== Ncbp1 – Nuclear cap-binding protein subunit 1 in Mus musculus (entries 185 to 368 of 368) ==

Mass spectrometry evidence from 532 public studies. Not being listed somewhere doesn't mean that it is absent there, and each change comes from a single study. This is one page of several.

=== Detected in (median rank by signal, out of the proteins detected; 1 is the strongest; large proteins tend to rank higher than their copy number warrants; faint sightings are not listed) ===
- diaphragm: no. 2400 of 6100 (1 study)
- C2C12 myotubes: no. 2300 of 5400 (2 studies, 1900 to 2600)
- KP-1 cells: no. 1900 of 3600 (1 study)
- synovial fluid cells: no. 1800 of 3100 (1 study)
- lung: no. 2500 of 6600 (11 studies, middle half 2300 to 2900)
- Paneth cells (Mus musculus with Salmonella enterica): no. 2100 of 4600 (1 study)
- forearm bone: no. 2500 of 6400 (1 study)
- macrophages: no. 2300 of 5500 (2 studies, 1700 to 3000)
- striatum: no. 2600 of 6500 (5 studies, 2000 to 4300)
- gonadal white adipocytes: no. 2800 of 7600 (1 study)
- stomach: no. 2800 of 7700 (3 studies, 2100 to 3200)
- back skin: no. 2000 of 3600 (1 study)
- calvaria: no. 2200 of 4600 (1 study)
- Hoxb8-derived macrophages: no. 2400 of 5100 (2 studies, 2200 to 2600)
- glomerulus: no. 2200 of 4200 (3 studies, 1900 to 2400)
- small intestine: no. 2700 of 6000 (2 studies, 1600 to 3800)
- mini-oocytes: no. 2700 of 6000 (1 study)
- astrocytes: no. 2900 of 6800 (2 studies, 2800 to 3000)
- hippocampal neurons: no. 3000 of 7300 (2 studies, 2800 to 3200)
- lymph node fibroblastic reticular cells: no. 1800 of 2800 (1 study)
- small cell lung cancer cells: no. 2700 of 5700 (1 study)
- muscle: no. 2100 of 3500 (1 study)
- mast cells: no. 2900 of 6600 (1 study)
- pelvis: no. 2800 of 6100 (1 study)
- brain endothelial cells: no. 2900 of 6400 (2 studies, 2700 to 3100)
- thalamus: no. 3400 of 8800 (1 study)
- cultured hippocampal neurons: no. 2400 of 4400 (1 study)
- dorsal root ganglion: no. 3300 of 7900 (3 studies, 3100 to 3400)
- jejunum: no. 2700 of 5400 (3 studies, 2100 to 2800)
- small intestine epithelium: no. 2400 of 4200 (2 studies, 2100 to 2700)
- lung fibroblasts: no. 3100 of 7100 (1 study)
- cardiomyocytes: no. 2100 of 3200 (2 studies, 560 to 3700)
- femur: no. 3000 of 6200 (1 study)
- skin fibroblasts: no. 2800 of 5400 (1 study)
- osteoclasts: no. 2300 of 3400 (1 study)
- hippocampus: no. 3000 of 5800 (19 studies, middle half 2800 to 3700)
- cerebral cortex: no. 3200 of 6600 (9 studies, middle half 2900 to 3500)
- 8-cell embryo: no. 2500 of 3900 (2 studies, 1500 to 3400)
- heart: no. 3000 of 5900 (7 studies, 940 to 3900)
- calvarial osteoblasts: no. 2800 of 4800 (1 study)
- hepatocytes: no. 3400 of 7100 (2 studies, 2900 to 3800)
- intestine: no. 3600 of 7800 (2 studies, 2600 to 4500)
- aorta: no. 2800 of 4800 (1 study)
- adipose tissue: no. 3300 of 6500 (1 study)
- brain: no. 3200 of 6000 (24 studies, middle half 2700 to 3600)
- cortico-hippocampal neurons: no. 2600 of 4000 (1 study)
- pancreas: no. 3600 of 7400 (2 studies, 3400 to 3800)
- cecum: no. 2700 of 4200 (1 study)
- gonadal adipose tissue: no. 3400 of 6400 (1 study)
- kidney: no. 3300 of 5900 (17 studies, middle half 2400 to 3500)
- hypothalamus: no. 3700 of 7100 (3 studies, 3700 to 3800)
- liver: no. 3300 of 5700 (45 studies, middle half 2800 to 3600)
- skeletal muscle: no. 3800 of 7500 (2 studies, 3700 to 3900)
- brown adipose tissue: no. 3400 of 5700 (4 studies, 2700 to 4300)
- kidney tubules: no. 3500 of 6100 (2 studies, 3300 to 3800)
- subcutaneous white adipose tissue: no. 3900 of 7100 (2 studies, 3400 to 4500)
- epididymal white adipose tissue: no. 3900 of 6700 (2 studies, 3500 to 4300)
- cortex: no. 3900 of 6700 (1 study)
- prefrontal cortex: no. 3900 of 6300 (2 studies, 3500 to 4400)
- subcutaneous adipose tissue: no. 4600 of 8700 (1 study)
- visceral adipose tissue: no. 4700 of 8700 (1 study)
- sciatic nerve: no. 4300 of 7000 (3 studies, 3600 to 4300)
- thoracic aorta: no. 4600 of 7900 (1 study)

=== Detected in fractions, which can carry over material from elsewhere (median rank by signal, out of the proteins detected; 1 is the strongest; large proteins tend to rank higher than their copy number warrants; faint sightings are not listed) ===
- neocortex, polysomes: no. 220 of 2000 (1 study)
- embryonic fibroblasts, chromatin gradient fraction 5: no. 130 of 570 (1 study)
- testis, 80S ribosomes: no. 230 of 1400 (1 study)
- pachytene/diplotene/diakinesis spermatocytes, chromatin: no. 290 of 2000 (1 study)
- forebrain excitatory neurons, nucleus: no. 300 of 2100 (1 study)
- liver, nucleus: no. 380 of 2800 (1 study)
- brain, nucleus: no. 410 of 3100 (1 study)
- early differentiated embryonic stem cells, chromatin: no. 520 of 4200 (1 study)
- embryonic stem cells, chromatin: no. 500 of 3500 (5 studies, 330 to 580)
- epiblast stem cells, chromatin: no. 540 of 4000 (1 study)
- embryonic fibroblasts, chromatin gradient fraction 4: no. 400 of 1900 (1 study)
- embryonic stem cells, nuclear extract: no. 630 of 3200 (2 studies, 620 to 640)
- mesothelial cells, membranes: no. 860 of 6000 (1 study)
- SCLC cells, extracellular vesicles: no. 530 of 2300 (1 study)
- C2C12 cells, nucleus: no. 890 of 5800 (1 study)
- retina outer nuclear layer, outer nuclear layer: no. 720 of 3200 (1 study)
- liver, pericentric heterochromatin: no. 630 of 2100 (1 study)
- neocortex, 80S ribosomes: no. 660 of 2200 (1 study)
- mesothelial cells, cytosol: no. 970 of 4200 (1 study)
- embryonic stem cells, cytosol: no. 870 of 3300 (1 study)
- J774 macrophages, light membranes: no. 850 of 3100 (1 study)
- pluripotent stem cells, chromatin: no. 1100 of 5600 (1 study)
- stem cells, chromatin: no. 1100 of 4600 (1 study)
- embryonic stem cells, nucleus: no. 1100 of 4200 (3 studies, 390 to 1200)
- retina, membranes: no. 1100 of 4200 (1 study)
- bone marrow, cytoplasm: no. 1500 of 7300 (1 study)
- bone marrow neutrophils, neutrophil extracellular traps (Mus musculus with SFTS virus): no. 1200 of 4200 (1 study)
- C2C12 cells, cytoplasm: no. 1500 of 6900 (1 study)
- MH-S cells, extracellular vesicles: no. 1300 of 4300 (1 study)
- small intestinal epithelial cells, cytosol: no. 1400 of 4900 (1 study)
- small intestinal epithelial cells, membranes: no. 1700 of 6400 (1 study)
- bone marrow, membranes: no. 2100 of 8500 (1 study)

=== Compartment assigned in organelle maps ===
- nucleus: liver, RAW264.7 cells
- nucleus, non-chromatin: E14TG2a cells

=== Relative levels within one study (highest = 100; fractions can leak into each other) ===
- thymus 100, spleen 94
- brain nucleus 100, liver nucleus 70, liver pericentric heterochromatin 35, brain pericentric heterochromatin 16
- microglia 100, BV-2 cells 64, cultured microglia 20
- bone marrow 100, spleen 90, small intestine 88, stomach 60, down to kidney 24
- paw skin 100, dorsal root ganglion 61, dorsal spinal cord 46, sciatic nerve 37
- fractions of 4T1 cells: small extracellular vesicles 100, large extracellular vesicles 69, blebbisomes 53, 2800 g pellet 41, down to motile vesicles 14

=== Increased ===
- cultured mouse cells with mutant ZNG1 vs cultured mouse cells with wild-type ZNG1; ZNG1 mutant vs wild type, both with Beng50: 1.6x (n=4)
- mouse embryonic fibroblasts and early iPSC colonies during reprogramming with Yamanaka factors; day 3 vs day 0 of reprogramming, wild-type: 1.5x (n=3)
- liver of mice; partial hepatectomy vs control: 1.9x (n=7)
- mouse embryonic fibroblast (MEF) cells; osmotic stress (sucrose 450 mosm/L, 24 h) vs control medium, both mock transfected: 1.5x (n=5)
- oocyte-like cells (mini-oocytes) induced in culture from mouse embryonic stem cells vs fully grown oocytes collected from ovaries of mice; 4F mini-oocytes (day 21) vs in vivo fully grown oocytes: 3.8x (n=3)
- oocyte-like cells (mini-oocytes) induced in culture from mouse embryonic stem cells vs fully grown oocytes collected from ovaries of mice; 8F mini-oocytes (day 21) vs in vivo fully grown oocytes: 3.4x (n=3)
- right ventricle of adult mice; high-fat diet, L-NAME and chronic hypoxia vs standard chow diet: 1.5x (n=4)

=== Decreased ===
- brain of C57BL/6J mice; 4 weeks vs 1 week of age: 1.7x (n=9)
- kidney of C57BL/6J mice; 4 weeks vs 1 week of age: 1.6x (n=10)
- matrix vesicles isolated from extracellular matrix of MC3T3-E1 mouse osteoblast cultures; day 21 vs day 7 of osteogenic differentiation: 2.7x (n=3)
- oocytes isolated from mouse ovaries; postnatal day 10 vs day 5: 2.1x (n=6)
- oocytes isolated from mouse ovaries; postnatal day 15 vs day 10: 2.9x (n=6)
- sciatic nerve of C57BL/6J mice; 14-week-old vs 4-week-old females: 1.6x (n=3)

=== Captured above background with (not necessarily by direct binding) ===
- alpha-TC1.6 mouse pancreatic alpha cells; SMNDC1 pull-down vs control pull-down: quantified only in SMNDC1 IP (n=2)
- beta-TC3 mouse pancreatic beta cells; SMNDC1 pull-down vs control pull-down: quantified only in SMNDC1 IP (n=2)
- anti-FLAG pull-downs from Eif4a2-knockout mouse embryonic stem cells; FLAG-Eif4a2 isoform 1 pull-down vs empty FLAG vector: quantified only in Eif4a2 iso1 (n=3)
- ChIP pull-downs of crosslinked chromatin from mouse R1E embryonic stem cells; TRF2 ChIP vs IgG ChIP: 3.8x (n=4)
- anti-FLAG pull-downs from nuclear extracts of mouse embryonic stem cells; Flag-SUZ12-L pull-down vs untagged Suz12 knockout: quantified only in SUZ12-L rescue (n=3)
- co-immunoprecipitations from mouse N2A cells expressing HA-tagged human SFPQ variants or empty vector; wild-type SFPQ pull-down vs empty vector: 2.8x (n=4)
- co-immunoprecipitations from mouse N2A cells expressing HA-tagged human SFPQ variants or empty vector; altSFPQ pull-down vs empty vector: 3x (n=4)
- co-immunoprecipitations from mouse N2A cells expressing HA-tagged human SFPQ variants or empty vector; NLS-truncated SFPQ pull-down vs empty vector: 2.9x (n=4)
- co-immunoprecipitations from mouse N2A cells expressing HA-tagged human SFPQ variants or empty vector; wild-type SFPQ pull-down vs empty vector, both under oxidative stress: 2.5x (n=4); this study has 2 more such comparisons
- immunoprecipitates from mouse olfactory bulb extract; anti-α1 IP vs anti-Gria2/3 control IP: 2.3x (n=4)
- anti-FLAG pull-downs from nuclear extracts of mouse P19 cells expressing Trnp1; FLAG-Trnp1 pull-down vs untagged Trnp1 control: 2.4x (n=3)
- nucleic acid affinity pull-downs from lysates of mouse RAW 264.7 macrophages; 5' triphosphate ssRNA vs 5' hydroxyl ssRNA: 44x (n=4)
- nucleic acid affinity pull-downs from lysates of mouse RAW 264.7 macrophages; 5' cap ssRNA vs 5' hydroxyl ssRNA: 100000x (n=4)
- nucleic acid affinity pull-downs from lysates of mouse RAW 264.7 macrophages; 5' cap0 ssRNA vs 5' hydroxyl ssRNA: 94000x (n=4)
- nucleic acid affinity pull-downs from lysates of mouse RAW 264.7 macrophages; 5' cap1 ssRNA vs 5' hydroxyl ssRNA: 80000x (n=4)
- nucleic acid affinity pull-downs from lysates of mouse RAW 264.7 macrophages; 5' cap0 dsRNA vs 5' hydroxyl dsRNA: quantified only in dsRNA-CAP0 (n=4)

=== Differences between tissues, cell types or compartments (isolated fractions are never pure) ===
- extracellular vesicles from mouse 4T1 breast cancer cells; MoVes vs small EVs: 6.5x lower (n=3)
- extracellular vesicles from mouse 4T1 breast cancer cells; MoVes vs large EVs: 5.7x lower (n=3)
- Mus musculus; isolated brain endothelial cells vs full brain tissue: 2.6x higher (n=4)
- Mus musculus; cerebellum vs frontal cortex: 1.5x higher (n=8)
- Mus musculus; dentate gyrus granule cells vs CA pyramidal cells: 2.4x higher (n=2)
- Mus musculus nuclear extract; lung vs liver, ZT7: 1.7x lower (n=3)
- Mus musculus; outer nuclear layer vs photoreceptor segments, in control mice: 7.1x higher (n=6)
- Mus musculus T-cell blasts; TIS vs parental cell lysate: 53x lower (n=3)
- Mus musculus T-cell blasts; TIS vs parental cell lysate: 28x lower (n=3)
- Mus musculus T-cell blasts; exosomes vs parental cell lysate: 5.2x lower (n=3)

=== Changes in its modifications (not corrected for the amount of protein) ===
- S22 phosphorylation (Q3UYV9): 3T3-L1 adipocytes differentiated in culture from fibroblasts; BCNU and auranofin (2 h) vs untreated, both without insulin: 1.9x higher (n=4)
- S22 phosphorylation (Q3UYV9): 3T3-L1 adipocytes differentiated in culture from fibroblasts; insulin stimulation vs no insulin, both untreated: 14x higher (n=4)
- S22 phosphorylation (Q3UYV9): mouse 3T3-L1 adipocytes differentiated in culture; insulin (100 nM, 10 min) vs no insulin, in control cells: 7.8x higher (n=6)
- S22 phosphorylation (Q3UYV9): mouse 3T3-L1 adipocytes differentiated in culture; insulin (100 nM, 10 min) vs no insulin, in dexamethasone-treated cells: 6.2x higher (n=4)
- S22 phosphorylation (Q3UYV9): mouse 3T3-L1 adipocytes differentiated in culture; insulin (100 nM, 10 min) vs no insulin, in MPQ-treated cells: 9.4x higher (n=4)
- S22 phosphorylation (Q3UYV9): mouse 3T3-L1 adipocytes differentiated in culture; chronic insulin vs untreated, both insulin-stimulated: 6.3x lower (n=4); this study has 2 more such comparisons
- S22 phosphorylation (Q3UYV9): mouse Ba/F3 pro-B cells expressing JAK2; JAK2 V617F vs wild-type JAK2, both untreated: 2.1x higher (n=4)
- S22 phosphorylation (Q3UYV9): mouse Ba/F3 pro-B cells expressing JAK2; EPO vs untreated, wild-type JAK2: 8.3x higher (n=4)
- S22 phosphorylation (Q3UYV9): mouse Ba/F3 pro-B cells expressing JAK2; ruxolitinib and EPO vs EPO alone, wild-type JAK2: 18x lower (n=4)
- S22 phosphorylation (Q3UYV9): mouse Ba/F3 pro-B cells expressing JAK2 V617F; Ybx1 shRNA knockdown vs non-targeting shRNA: 1.6x lower (n=4)
- S22 phosphorylation (Q3UYV9): mouse Ba/F3 cells expressing FLT3-ITD with the insertion in the juxtamembrane domain; quizartinib (24 h) vs untreated: 3.8x lower (n=4)
- S22 phosphorylation (Q3UYV9): ULK1/ULK2 double knockout mouse embryonic fibroblasts; HBSS starvation (1 h) vs fed DMEM, in ULK1-re-expressing cells: 3.1x lower (n=5)
- S22 phosphorylation (Q3UYV9): mouse embryonic stem cells (E14TG2a) differentiated towards epiblast-like cells; 5 min of epiblast-like cell induction vs untreated: 3.5x higher (n=4)
- S22 phosphorylation (Q3UYV9): mouse embryonic stem cells (E14TG2a) differentiated towards epiblast-like cells; 30 min of epiblast-like cell induction vs untreated: 4.3x higher (n=4)
- S22 phosphorylation (Q3UYV9): Erk1-knockout, Erk2-null mouse embryonic stem cells expressing analogue-sensitive Erk2 Q103A and inducible cRAF-ErT2; 4OHT induction of cRAF-ErT2 (2 h) vs non-induced, both with DMSO: 3.1x higher (n=3)
- S22 phosphorylation (Q3UYV9): liver of mice; long-acting glucagon analogue vs vehicle, chow diet: 2.5x higher (n=4)
- S22 phosphorylation (Q3UYV9): quiescent primary lung fibroblasts from mice, grown to confluence in culture; 32 °C vs 37 °C, both in 350 mOsm/l medium: 1.4x lower (n=2)
- S22 phosphorylation (Q3UYV9): mouse NIH3T3 cell clones stably expressing human Erk1; BVD-523 vs no inhibitor, Erk1 R84S, day 3: 2.2x lower (n=3)
- S22 phosphorylation (Q3UYV9): mouse NMuMG mammary epithelial cells stably expressing the indicated construct; Fgfr2 lacking exon 18 overexpression vs GFP: 2.3x higher (n=4)
- S22 phosphorylation (Q3UYV9): mouse NMuMG mammary epithelial cells stably expressing the indicated construct; Fgfr2 lacking exon 18 vs full-length Fgfr2: 3x higher (n=4)
- S22 phosphorylation (Q3UYV9): mouse NMuMG mammary epithelial cells stably expressing the indicated construct; Fgfr2 lacking exon 18 fused to Bicc1 vs full-length Fgfr2 fused to Bicc1: 1.7x higher (n=3)
- S674 phosphorylation (Q3UYV9): hippocampus of adult male C57BL/6N mice; pilocarpine-induced status epilepticus vs mock treatment, both 4 h after, diazepam given to both: 3.3x higher (n=4)
- S7 phosphorylation (Q3UYV9): mouse 3T3-L1 adipocytes differentiated in culture; LY2090314 (100 nM, 20 min) vs DMSO: 2.2x higher (n=4)
- S7 phosphorylation (Q3UYV9): mouse 3T3-L1 adipocytes differentiated in culture; insulin (100 nM, 10 min) vs no insulin, in control cells: 3.1x higher (n=6)
- S7 phosphorylation (Q3UYV9): mouse 3T3-L1 adipocytes differentiated in culture; insulin (100 nM, 10 min) vs no insulin, in MPQ-treated cells: 4.6x higher (n=4)
- S7 phosphorylation (Q3UYV9): mouse 3T3-L1 adipocytes differentiated in culture; chronic insulin vs untreated, both insulin-stimulated: 2.2x lower (n=4)
- S7 phosphorylation (Q3UYV9): mouse Ba/F3 pro-B cells expressing JAK2; ruxolitinib and EPO vs EPO alone, wild-type JAK2: 1.9x lower (n=4)
- S7 phosphorylation (Q3UYV9): mouse Ba/F3 pro-B cells expressing JAK2 V617F; MEK inhibitor vs DMSO: 2.1x lower (n=4)
- S7 phosphorylation (Q3UYV9): mouse Ba/F3 pro-B cells expressing JAK2 V617F; Ybx1 shRNA knockdown vs non-targeting shRNA: 9.4x lower (n=4)
- S7 phosphorylation (Q3UYV9): Erk1-knockout, Erk2-null mouse embryonic stem cells expressing analogue-sensitive Erk2 Q103A and inducible cRAF-ErT2; 4OHT induction of cRAF-ErT2 (2 h) vs non-induced, both with DMSO: 3x higher (n=3)
- S7 phosphorylation (Q3UYV9): hippocampus of adult male C57BL/6N mice; pilocarpine-induced status epilepticus vs mock treatment, both 4 h after, diazepam given to both: 3.3x higher (n=4)
- S7 phosphorylation (Q3UYV9): hippocampus of adult male C57BL/6N mice; pilocarpine-induced status epilepticus vs mock treatment, both 24 h after, diazepam given to both: 1.4x higher (n=4)
- T21 phosphorylation (Q3UYV9): 3T3-L1 adipocytes differentiated in culture from fibroblasts; insulin stimulation vs no insulin, both untreated: quantified only in control insulin (n=4)
- T21 phosphorylation (Q3UYV9): mouse 3T3-L1 adipocytes differentiated in culture; insulin (100 nM, 10 min) vs no insulin, in control cells: 4.4x higher (n=6)
- T21 phosphorylation (Q3UYV9): mouse 3T3-L1 adipocytes differentiated in culture; insulin (100 nM, 10 min) vs no insulin, in TNF-treated cells: 1.9x higher (n=4)
- T21 phosphorylation (Q3UYV9): mouse 3T3-L1 adipocytes differentiated in culture; insulin (100 nM, 10 min) vs no insulin, in MPQ-treated cells: 3.3x higher (n=4)
- T21 phosphorylation (Q3UYV9): mouse 3T3-L1 adipocytes differentiated in culture; TNF vs untreated, both insulin-stimulated: 1.7x lower (n=4)
- T21 phosphorylation (Q3UYV9): mouse Ba/F3 cells expressing FLT3-ITD with the insertion in the juxtamembrane domain; quizartinib (24 h) vs untreated: 4.3x lower (n=4)
- T21 phosphorylation (Q3UYV9): ULK1/ULK2 double knockout mouse embryonic fibroblasts; HBSS starvation (1 h) vs fed DMEM, in ULK1-re-expressing cells: 2.3x lower (n=5)
- T21 phosphorylation (Q3UYV9): liver of mice; long-acting glucagon analogue vs vehicle, chow diet: 2.7x higher (n=4)
- T21 phosphorylation (Q3UYV9): mouse NMuMG mammary epithelial cells stably expressing the indicated construct; Fgfr2 lacking exon 18 overexpression vs GFP: 2.2x higher (n=4)
- T21 phosphorylation (Q3UYV9): mouse NMuMG mammary epithelial cells stably expressing the indicated construct; Fgfr2 lacking exon 18 fused to Bicc1 vs full-length Fgfr2 fused to Bicc1: 1.9x higher (n=3)